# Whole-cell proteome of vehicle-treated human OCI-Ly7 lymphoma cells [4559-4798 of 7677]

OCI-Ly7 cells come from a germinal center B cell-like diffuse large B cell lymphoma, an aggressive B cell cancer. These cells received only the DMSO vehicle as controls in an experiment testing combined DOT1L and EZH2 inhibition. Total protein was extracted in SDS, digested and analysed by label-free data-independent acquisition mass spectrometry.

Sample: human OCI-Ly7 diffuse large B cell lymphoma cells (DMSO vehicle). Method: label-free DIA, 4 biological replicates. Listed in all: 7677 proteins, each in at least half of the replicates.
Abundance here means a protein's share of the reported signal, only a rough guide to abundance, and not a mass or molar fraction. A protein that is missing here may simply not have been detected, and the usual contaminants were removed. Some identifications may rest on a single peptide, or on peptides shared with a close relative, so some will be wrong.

rank,gene,description,amount (ppm),seen_in
4559,INTS5,Integrator complex subunit 5,9.5,4/4
4560,MAP7,Ensconsin,9.5,3/4
4561,CTU1,Cytoplasmic tRNA 2-thiolation protein 1,9.5,4/4
4562,MTMR12,Myotubularin-related protein 12,9.5,4/4
4563,PDP1,"[Pyruvate dehydrogenase [acetyl-transferring]]-phosphatase 1, mitochondrial",9.5,4/4
4564,VPS28,Vacuolar protein sorting-associated protein 28 homolog,9.5,4/4
4565,PCDHB2,Protocadherin beta-2,9.5,4/4
4566,CDK2AP1/CDK2AP2,Cyclin-dependent kinase 2-associated protein 1,9.5,4/4
4567,STRN4,Striatin-4,9.5,4/4
4568,CENPE,Centromere-associated protein E,9.5,4/4
4569,NSD3,Histone-lysine N-methyltransferase NSD3,9.5,4/4
4570,EMB,Embigin,9.5,4/4
4571,SYNE1,Nesprin-1,9.5,4/4
4572,PPP1R11,E3 ubiquitin-protein ligase PPP1R11,9.5,4/4
4573,ZNF106,Zinc finger protein 106,9.4,4/4
4574,HDGFL3,Hepatoma-derived growth factor-related protein 3,9.4,4/4
4575,CD83,CD83 antigen,9.4,4/4
4576,PAK4,Serine/threonine-protein kinase PAK 4,9.4,4/4
4577,AKR1B10/AKR1B15,Aldo-keto reductase family 1 member B10,9.4,3/4
4578,MAML1,Mastermind-like protein 1,9.4,4/4
4579,RPAIN,RPA-interacting protein,9.4,3/4
4580,CENPK,Centromere protein K,9.4,4/4
4581,GPM6A,Neuronal membrane glycoprotein M6-a,9.4,4/4
4582,MLKL,Mixed lineage kinase domain-like protein,9.4,4/4
4583,DERL2/DERL3,Derlin-2,9.4,4/4
4584,MCOLN2,Mucolipin-2,9.4,4/4
4585,SH2B2,SH2B adapter protein 2,9.4,4/4
4586,CRTC1,CREB-regulated transcription coactivator 1,9.4,4/4
4587,C2orf76,UPF0538 protein C2orf76,9.4,4/4
4588,ZDHHC13,Palmitoyltransferase ZDHHC13,9.4,4/4
4589,PPT2,Lysosomal thioesterase PPT2,9.4,4/4
4590,PPP6R2,Serine/threonine-protein phosphatase 6 regulatory subunit 2,9.4,4/4
4591,ZNF296,Zinc finger protein 296,9.4,4/4
4592,INO80E,INO80 complex subunit E,9.4,4/4
4593,TRAF3IP3,TRAF3-interacting JNK-activating modulator,9.3,4/4
4594,HDAC5,Histone deacetylase 5,9.3,4/4
4595,ATR,Serine/threonine-protein kinase ATR,9.3,4/4
4596,STX6,Syntaxin-6,9.3,4/4
4597,MED7,Mediator of RNA polymerase II transcription subunit 7,9.3,4/4
4598,ODR4,Protein odr-4 homolog,9.3,4/4
4599,LMAN2L,VIP36-like protein,9.3,4/4
4600,RABEP1,Rab GTPase-binding effector protein 1,9.3,4/4
4601,REEP3,Receptor expression-enhancing protein 3,9.3,4/4
4602,IRF2BP2,Interferon regulatory factor 2-binding protein 2,9.3,4/4
4603,ZBTB11,Zinc finger and BTB domain-containing protein 11,9.3,4/4
4604,TDRKH,Tudor and KH domain-containing protein,9.3,4/4
4605,CYSTM1,Cysteine-rich and transmembrane domain-containing protein 1,9.3,4/4
4606,RUNX1,Runt-related transcription factor 1,9.3,4/4
4607,RSRC2,Arginine/serine-rich coiled-coil protein 2,9.2,4/4
4608,MFSD1,Lysosomal dipeptide transporter MFSD1,9.2,4/4
4609,AGAP2,"Arf-GAP with GTPase, ANK repeat and PH domain-containing protein 2",9.2,4/4
4610,IRF2BP1,Interferon regulatory factor 2-binding protein 1,9.2,4/4
4611,TMEM19,Transmembrane protein 19,9.2,3/4
4612,RHOT1,Mitochondrial Rho GTPase 1,9.2,4/4
4613,FLYWCH1/FLYWCH2,FLYWCH-type zinc finger-containing protein 1,9.2,4/4
4614,NAA40,N-alpha-acetyltransferase 40,9.2,4/4
4615,INTS12,Integrator complex subunit 12,9.2,4/4
4616,COMMD1,COMM domain-containing protein 1,9.2,4/4
4617,ARMC10,Armadillo repeat-containing protein 10,9.2,4/4
4618,RNF213,E3 ubiquitin-protein ligase RNF213,9.2,4/4
4619,ZNF346,Zinc finger protein 346,9.2,4/4
4620,RALGPS2,Ras-specific guanine nucleotide-releasing factor RalGPS2,9.2,4/4
4621,ZNF318,Zinc finger protein 318,9.2,4/4
4622,INTS2,Integrator complex subunit 2,9.2,4/4
4623,TMEM131L,Transmembrane protein 131-like,9.2,4/4
4624,MTMR1,Phosphatidylinositol-3-phosphate phosphatase MTMR1,9.1,4/4
4625,FBXO28,F-box only protein 28,9.1,4/4
4626,MGST1,Microsomal glutathione S-transferase 1,9.1,4/4
4627,GMEB1,Glucocorticoid modulatory element-binding protein 1,9.1,4/4
4628,TAF2,Transcription initiation factor TFIID subunit 2,9.1,4/4
4629,URM1,Ubiquitin-related modifier 1,9.1,3/4
4630,IGF2BP2,Insulin-like growth factor 2 mRNA-binding protein 2,9.1,2/4
4631,NEPRO,Nucleolus and neural progenitor protein,9.1,4/4
4632,ZNF830,Zinc finger protein 830,9.1,4/4
4633,TGFBRAP1,Transforming growth factor-beta receptor-associated protein 1,9.1,4/4
4634,RAB11FIP1,Rab11 family-interacting protein 1,9.1,4/4
4635,RGS13,Regulator of G-protein signaling 13,9.1,4/4
4636,CBLL1,E3 ubiquitin-protein ligase Hakai,9.1,4/4
4637,PDSS2,All trans-polyprenyl-diphosphate synthase PDSS2,9.1,4/4
4638,WDFY4,WD repeat- and FYVE domain-containing protein 4,9.1,4/4
4639,MLLT1,Protein ENL,9.1,4/4
4640,BLTP3A,Bridge-like lipid transfer protein family member 3A,9.1,4/4
4641,ERCC4,DNA repair endonuclease XPF,9.1,4/4
4642,CD320,CD320 antigen,9.1,4/4
4643,PANK4,4'-phosphopantetheine phosphatase,9,4/4
4644,SPG7,Mitochondrial inner membrane m-AAA protease component paraplegin,9,4/4
4645,RMND5A/RMND5B,E3 ubiquitin-protein transferase RMND5A,9,4/4
4646,BLOC1S4,Biogenesis of lysosome-related organelles complex 1 subunit 4,9,4/4
4647,YTHDC2,3'-5' RNA helicase YTHDC2,9,4/4
4648,STX8,Syntaxin-8,9,4/4
4649,TRIO,Triple functional domain protein,9,4/4
4650,POLE4,DNA polymerase epsilon subunit 4,9,4/4
4651,PLEKHA3,Pleckstrin homology domain-containing family A member 3,9,4/4
4652,TOR1B,Torsin-1B,9,4/4
4653,MECR,"Enoyl-[acyl-carrier-protein] reductase, mitochondrial",9,4/4
4654,HSDL1,Inactive hydroxysteroid dehydrogenase-like protein 1,9,4/4
4655,LDAH,Lipid droplet-associated hydrolase,9,4/4
4656,PHF23,PHD finger protein 23,9,4/4
4657,HUS1,Checkpoint protein HUS1,8.9,4/4
4658,CXADR,Coxsackievirus and adenovirus receptor,8.9,4/4
4659,PNKP,Bifunctional polynucleotide phosphatase/kinase,8.9,4/4
4660,IMPDH1,Inosine-5'-monophosphate dehydrogenase 1,8.9,4/4
4661,SLC7A6OS,Probable RNA polymerase II nuclear localization protein SLC7A6OS,8.9,4/4
4662,RBMXL1,"RNA binding motif protein, X-linked-like-1",8.9,4/4
4663,DESI1,Desumoylating isopeptidase 1,8.9,4/4
4664,C19orf47,Uncharacterized protein C19orf47,8.9,4/4
4665,NLN,"Neurolysin, mitochondrial",8.9,4/4
4666,CRCP,DNA-directed RNA polymerase III subunit RPC9,8.9,4/4
4667,EML3,Echinoderm microtubule-associated protein-like 3,8.9,4/4
4668,PHKB,Phosphorylase b kinase regulatory subunit beta,8.9,4/4
4669,NPAT,Protein NPAT,8.9,4/4
4670,MARF1,Meiosis regulator and mRNA stability factor 1,8.9,4/4
4671,SMAD1,Mothers against decapentaplegic homolog 1,8.9,4/4
4672,BRD7,Bromodomain-containing protein 7,8.9,4/4
4673,TMBIM6,Bax inhibitor 1,8.8,4/4
4674,MED24,Mediator of RNA polymerase II transcription subunit 24,8.8,4/4
4675,PKMYT1,Membrane-associated tyrosine- and threonine-specific cdc2-inhibitory kinase,8.8,4/4
4676,MELK,Maternal embryonic leucine zipper kinase,8.8,4/4
4677,ZNF217,Zinc finger protein 217,8.8,4/4
4678,LENG8,Leukocyte receptor cluster member 8,8.8,4/4
4679,PRKCB,Protein kinase C beta type,8.8,4/4
4680,TMED1,Transmembrane emp24 domain-containing protein 1,8.8,4/4
4681,HMGN2,Non-histone chromosomal protein HMG-17,8.8,4/4
4682,SMIM8,Small integral membrane protein 8,8.8,4/4
4683,ANKH,Mineralization regulator ANKH,8.8,4/4
4684,SGPL1,Sphingosine-1-phosphate lyase 1,8.8,4/4
4685,KIAA0930,Uncharacterized protein KIAA0930,8.8,4/4
4686,ENPP4,Bis(5'-adenosyl)-triphosphatase ENPP4,8.8,4/4
4687,HAUS3,HAUS augmin-like complex subunit 3,8.8,4/4
4688,NKAP/NKAPL,NF-kappa-B-activating protein,8.8,4/4
4689,ATG2A,Autophagy-related protein 2 homolog A,8.7,4/4
4690,MECP2,Methyl-CpG-binding protein 2,8.7,4/4
4691,MKRN2,E3 ubiquitin-protein ligase makorin-2,8.7,4/4
4692,MAP4K2,Mitogen-activated protein kinase kinase kinase kinase 2,8.7,4/4
4693,TAF4,Transcription initiation factor TFIID subunit 4,8.7,4/4
4694,KIF18B/KIF18A,Kinesin-like protein KIF18B,8.7,4/4
4695,ZNHIT3,Zinc finger HIT domain-containing protein 3,8.7,4/4
4696,FCGR2B,Low affinity immunoglobulin gamma Fc region receptor II-b,8.7,4/4
4697,SRCAP,Helicase SRCAP,8.7,4/4
4698,ATG12,Ubiquitin-like protein ATG12,8.7,4/4
4699,ACTN1,Alpha-actinin-1,8.7,4/4
4700,PPP1R9B,Neurabin-2,8.7,4/4
4701,RPS19BP1,Active regulator of SIRT1,8.7,4/4
4702,ATF7,Cyclic AMP-dependent transcription factor ATF-7,8.7,4/4
4703,RCCD1,RCC1 domain-containing protein 1,8.7,4/4
4704,ALG6,"Dolichyl pyrophosphate Man9GlcNAc2 alpha-1,3-glucosyltransferase",8.7,4/4
4705,PTPRA/PTPRE,Receptor-type tyrosine-protein phosphatase alpha,8.7,4/4
4706,SGF29,SAGA-associated factor 29,8.7,4/4
4707,ZC2HC1A,Zinc finger C2HC domain-containing protein 1A,8.7,4/4
4708,MPV17,Mitochondrial inner membrane protein Mpv17,8.7,4/4
4709,HMGCR,3-hydroxy-3-methylglutaryl-coenzyme A reductase,8.7,4/4
4710,RAB11A,Ras-related protein Rab-11A,8.7,4/4
4711,CTNNA1,Catenin alpha-1,8.7,4/4
4712,UNC119B,Protein unc-119 homolog B,8.6,4/4
4713,NVL,Nuclear valosin-containing protein-like,8.6,4/4
4714,TRIM27,Zinc finger protein RFP,8.6,4/4
4715,CHCHD1,Small ribosomal subunit protein mS37,8.6,4/4
4716,POGLUT2,Protein O-glucosyltransferase 2,8.6,4/4
4717,HTRA2,"Serine protease HTRA2, mitochondrial",8.6,4/4
4718,APOBEC3D,DNA dC->dU-editing enzyme APOBEC-3D,8.6,4/4
4719,RPTOR,Regulatory-associated protein of mTOR,8.6,4/4
4720,KANSL1,KAT8 regulatory NSL complex subunit 1,8.6,4/4
4721,CD46,Membrane cofactor protein,8.6,4/4
4722,ZFYVE19,Abscission/NoCut checkpoint regulator,8.6,4/4
4723,SNX4,Sorting nexin-4,8.6,4/4
4724,PUS7,Pseudouridylate synthase 7 homolog,8.6,4/4
4725,NAA35,"N-alpha-acetyltransferase 35, NatC auxiliary subunit",8.6,4/4
4726,NFATC2IP,NFATC2-interacting protein,8.6,4/4
4727,FAM91A1,Protein FAM91A1,8.5,4/4
4728,GCC2,GRIP and coiled-coil domain-containing protein 2,8.5,4/4
4729,ETFDH,"Electron transfer flavoprotein-ubiquinone oxidoreductase, mitochondrial",8.5,4/4
4730,SETDB1,Histone-lysine N-methyltransferase SETDB1,8.5,4/4
4731,MED13,Mediator of RNA polymerase II transcription subunit 13,8.5,4/4
4732,KDSR,3-ketodihydrosphingosine reductase,8.5,4/4
4733,PLSCR3,Phospholipid scramblase 3,8.5,4/4
4734,OBI1,ORC ubiquitin ligase 1,8.5,4/4
4735,ATP6AP2,Renin receptor,8.5,4/4
4736,ZNF148,Zinc finger protein 148,8.5,4/4
4737,ERCC3,General transcription and DNA repair factor IIH helicase/translocase subunit XPB,8.5,4/4
4738,BRCA1,Breast cancer type 1 susceptibility protein,8.5,4/4
4739,ZNF385B,Zinc finger protein 385B,8.5,4/4
4740,NADSYN1,Glutamine-dependent NAD(+) synthetase,8.5,4/4
4741,MCRIP2,MAPK regulated corepressor interacting protein 2,8.5,4/4
4742,DCP1B,mRNA-decapping enzyme 1B,8.5,4/4
4743,FHIP2A,FHF complex subunit HOOK interacting protein 2A,8.5,4/4
4744,PRPF18,Pre-mRNA-splicing factor 18,8.5,4/4
4745,MEA1,Male-enhanced antigen 1,8.5,4/4
4746,PARP10,Protein mono-ADP-ribosyltransferase PARP10,8.5,4/4
4747,ERBIN,Erbin,8.5,4/4
4748,URI1,Unconventional prefoldin RPB5 interactor 1,8.5,4/4
4749,GON4L/YY1AP1,GON-4-like protein,8.5,4/4
4750,TRUB2,"Pseudouridylate synthase TRUB2, mitochondrial",8.4,4/4
4751,PSEN1/PSEN2,Presenilin-1,8.4,4/4
4752,CARNMT1,Carnosine N-methyltransferase,8.4,4/4
4753,MTERF4,"Transcription termination factor 4, mitochondrial",8.4,4/4
4754,CACTIN,Splicing factor Cactin,8.4,4/4
4755,PIK3C2A,Phosphatidylinositol 4-phosphate 3-kinase C2 domain-containing subunit alpha,8.4,4/4
4756,IPPK,Inositol-pentakisphosphate 2-kinase,8.4,3/4
4757,FKBPL,FK506-binding protein-like,8.4,4/4
4758,CDC7,Cell division cycle 7-related protein kinase,8.4,4/4
4759,PAXX,Protein PAXX,8.4,4/4
4760,GALE,UDP-glucose 4-epimerase,8.4,4/4
4761,ARL6,ADP-ribosylation factor-like protein 6,8.4,4/4
4762,HAUS6,HAUS augmin-like complex subunit 6,8.4,4/4
4763,DCAF8,DDB1- and CUL4-associated factor 8,8.4,4/4
4764,GSN,Gelsolin,8.4,4/4
4765,WDR62,WD repeat-containing protein 62,8.4,4/4
4766,CEP44,Centrosomal protein of 44 kDa,8.4,4/4
4767,CPSF4,Cleavage and polyadenylation specificity factor subunit 4,8.4,4/4
4768,RETSAT,"All-trans-retinol 13,14-reductase",8.3,4/4
4769,CNTRL,Centriolin,8.3,4/4
4770,GET1,Guided entry of tail-anchored proteins factor 1,8.3,4/4
4771,SLC31A1,High affinity copper uptake protein 1,8.3,4/4
4772,ZRSR2,U2 small nuclear ribonucleoprotein auxiliary factor 35 kDa subunit-related protein 2,8.3,4/4
4773,MED25,Mediator of RNA polymerase II transcription subunit 25,8.3,4/4
4774,MCU,"Calcium uniporter protein, mitochondrial",8.3,4/4
4775,FAM120C,Constitutive coactivator of PPAR-gamma-like protein 2,8.3,4/4
4776,CBR4,3-oxoacyl-[acyl-carrier-protein] reductase,8.3,4/4
4777,NDUFAF1,"Complex I intermediate-associated protein 30, mitochondrial",8.3,4/4
4778,GAPDHS,"Glyceraldehyde-3-phosphate dehydrogenase, testis-specific",8.3,4/4
4779,GAA,Lysosomal alpha-glucosidase,8.3,4/4
4780,TATDN3,Deoxyribonuclease TATDN3,8.3,4/4
4781,TXNDC15,Thioredoxin domain-containing protein 15,8.3,4/4
4782,MED16,Mediator of RNA polymerase II transcription subunit 16,8.2,4/4
4783,STAMBPL1,AMSH-like protease,8.2,4/4
4784,ISG20L2,Interferon-stimulated 20 kDa exonuclease-like 2,8.2,4/4
4785,TMEM256,Transmembrane protein 256,8.2,4/4
4786,TMEM201,Transmembrane protein 201,8.2,4/4
4787,PISD,"Phosphatidylserine decarboxylase proenzyme, mitochondrial",8.2,4/4
4788,VRK2,Serine/threonine-protein kinase VRK2,8.2,4/4
4789,ZNF616/ZNF445/ZNF845/…,Zinc finger protein 616,8.2,4/4
4790,YIF1B,Protein YIF1B,8.2,4/4
4791,CDK14,Cyclin-dependent kinase 14,8.2,4/4
4792,NFRKB,Nuclear factor related to kappa-B-binding protein,8.2,4/4
4793,ACSL5,Long-chain-fatty-acid--CoA ligase 5,8.2,4/4
4794,DNAJC1,DnaJ homolog subfamily C member 1,8.2,4/4
4795,PEX13,Peroxisomal membrane protein PEX13,8.1,4/4
4796,PHF10,PHD finger protein 10,8.1,4/4
4797,CD99,CD99 antigen,8.1,4/4
4798,TARBP2,RISC-loading complex subunit TARBP2,8.1,4/4